## peptide-methionine (S)-S-oxide reductase (Tc00.1047053510855.10), Trypanosoma cruzi

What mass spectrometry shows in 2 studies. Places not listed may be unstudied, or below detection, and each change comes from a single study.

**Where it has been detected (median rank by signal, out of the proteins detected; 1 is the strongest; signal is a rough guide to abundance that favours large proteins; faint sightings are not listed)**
epimastigotes; rank 120 of 7500 (1 study)
trypomastigotes; rank 150 of 3400 (1 study)
cultured cells; rank 420 of 1900 (1 study)
amastigotes; rank 970 of 4700 (1 study)
cultured cells; rank 910 of 1900 (1 study)

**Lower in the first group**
amastigote vs epimastigote stage — Trypanosoma cruzi CL Brener parasites — 10-fold (n=8)